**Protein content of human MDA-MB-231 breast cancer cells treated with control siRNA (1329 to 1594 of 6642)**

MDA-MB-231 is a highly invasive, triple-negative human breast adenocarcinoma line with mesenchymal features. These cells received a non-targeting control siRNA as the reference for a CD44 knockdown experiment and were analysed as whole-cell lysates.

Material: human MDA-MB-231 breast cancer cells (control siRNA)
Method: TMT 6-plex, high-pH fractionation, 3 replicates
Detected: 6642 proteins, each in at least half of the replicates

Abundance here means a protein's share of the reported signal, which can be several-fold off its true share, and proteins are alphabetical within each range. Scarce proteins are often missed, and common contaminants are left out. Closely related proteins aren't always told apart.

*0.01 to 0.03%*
ABCF3
ACAD9
ACADM
ACAT2
AFAP1
AFG2A
AHCYL1
AIMP2
AKAP9
AMPD2
APRT
ARAP1
ARL8B
ASAP1
ATP1B3
ATP5PD
ATP5PO
ATXN2
AXL
BAG3
BCAT1
BIN1
BIRC6
BLVRA
BOP1
BPNT1
BUB1B
CAP2
CAPZA2
CAT
CCDC86
CDK2
CGAS
CHERP
CIRH1A
CLPTM1
COMT
COPS6
COX5A
CPSF6
CPSF7
CSK
CSNK2B
CTR9
CUL3
CUTA
CYCS
DAP3
DBN1
DBNL
DDAH1
DDX10
DDX24
DDX54
DDX56
DIAPH3
DLGAP5
DNAJB11
DNAJB6
DNAJC11
DPP9
DRG2
DUT
ECI2
EHBP1L1
EIF2AK2
EIF2B1
EIF2B3
EIF2B4
ELMO2
ELP1
EMD
EPS15
ERLIN2
ERP44
ETFA
ETFB
EXOC2
FAF2
FAH
FAM91A1
FLOT2
FNDC3B
FTH1
FTL
FYCO1
GALNT7
GCC2
GIPC1
GLG1
GNA11
GNB1
GNL2
GOLM1
GRB2
GRHPR
GRWD1
GSN
GTF2F1
GTF2F2
H1-10
H3-7
HEXA
HIP1R
HK2
HLA-DRA
HNRNPH2
HSD17B11
IDH3B
IK
ILK
IMPA1
INF2
ITGAV
KIF14
KIF2A
KRR1
LEMD2
LGALS3BP
LIG3
LIMCH1
LMAN2
LNPEP
MAP2K1
MARK2
MAT2B
MBOAT7
MCAM
MDC1
MESD
METAP2
MIA3
MMP14
MRPL1
MRPL12
MRPS22
MRPS27
MRPS9
MTCH2
MTOR
MTPN
MYO9B
NAE1
NAPG
NCLN
NDUFAF2
NEDD8-MDP1
NIPBL
NOL6
NSDHL
NUFIP2
NUP62
NUP85
NUP88
OCRL
OGFR
OPTN
PAFAH1B2
PAFAH1B3
PAPSS1
PARVA
PBK
PCK2
PCYOX1
PFKL
PGAM5
PGLS
POFUT1
POGLUT3
POLR1B
PPAT
PPIE
PPP1R18
PPP2R2A
PRKCA
PRP4K
PSMB6
PTPN12
PTPN23
PUS7
PWP2
PYCR1
RAB34
RAB6A
RABGAP1
RAE1
RAI14
RBM12
REEP5
RFC1
RFC2
RHOG
RIC8A
RPAP3
RPL37A
RPS26
RPS28
RSF1
RTCA
S100A4
SCFD1
SCYL1
SDAD1
SEC23B
SF3A2
SH3GLB1
SLC16A3
SLC25A11
SLC2A1
SMNDC1
SMU1
SNX1
SNX12
SP100
SPAG5
SPANXB1
SPCS2
SRI
SRM
SRP14
SRPRB
SRSF7
SSR4
STAM
STT3B
TBCB
TES
THUMPD1
TIAL1
TM9SF3
TM9SF4
TMEM33
TMF1
TMX3
TP53
TPM1
TRIM33
TRIP13
TRMT10C
TSG101
TSN
TTC1
TUBGCP2
TWF1
TWF2
TXLNG
TYMS
U2AF1
UBE2I
UBE2O
UBE4A
UBTF
UFL1
UHRF1
USP10
UTP15
VPS4B
WAPL
WDR12
WDR75
WDR82
YKT6
YLPM1
YME1L1
YTHDF3
ZPR1